Blood plasma proteins in radiographic axial spondyloarthritis responders after 14 weeks of adalimumab compared with baseline

Adults with radiographic axial spondyloarthritis who had never received a biologic began adalimumab, given subcutaneously every two weeks. Adalimumab is a human antibody that neutralizes TNF and dampens systemic inflammation. This comparison sets plasma taken at week 14 against plasma taken before the first dose, in patients judged to be responders. Six abundant proteins were removed from the plasma by immunoaffinity depletion before analysis.

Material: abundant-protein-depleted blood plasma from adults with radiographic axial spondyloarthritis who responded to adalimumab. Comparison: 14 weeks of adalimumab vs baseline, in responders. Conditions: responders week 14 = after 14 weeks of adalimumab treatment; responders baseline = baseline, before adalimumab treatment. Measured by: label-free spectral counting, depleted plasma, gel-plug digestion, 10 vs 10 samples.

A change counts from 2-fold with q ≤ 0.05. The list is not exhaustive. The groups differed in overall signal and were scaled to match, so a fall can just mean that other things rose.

Of 322 proteins tested, none was higher and 2 lower in “responders week 14” than in “responders baseline”.

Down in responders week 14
Gene	Accession	Fold change	Replicates agreeing
HP	P00738	3.8x	10/10
LPA	P08519	2.7x	9/10

Haptoglobin is an acute-phase protein whose production in the liver is driven by inflammatory cytokines, so a fall under TNF blockade fits reduced systemic inflammation. Haptoglobin is also one of the proteins removed by the depletion column, so the measured amount is only the remainder that escaped the column. Blood levels of apolipoprotein(a) are largely fixed by genotype and differ greatly between people, and the two time points do not include exactly the same patients, so its change should be read cautiously.